== Isoleucyl-tRNA synthetase (LDBPK_365870) in Leishmania donovani [E9BUU4] ==

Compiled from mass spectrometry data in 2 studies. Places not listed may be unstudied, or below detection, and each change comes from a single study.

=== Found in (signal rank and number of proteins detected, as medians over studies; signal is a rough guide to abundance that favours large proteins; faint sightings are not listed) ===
cultured cells | rank 130 of 5800 (2 studies, 51 to 220)
axenic amastigotes | rank 620 of 2500 (1 study)

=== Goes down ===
48 h spermidine starvation vs spermidine-supplemented 0 h, in Leishmania donovani spermidine synthase deletion (del-spdsyn) promastigotes: 1.5-fold (n=3)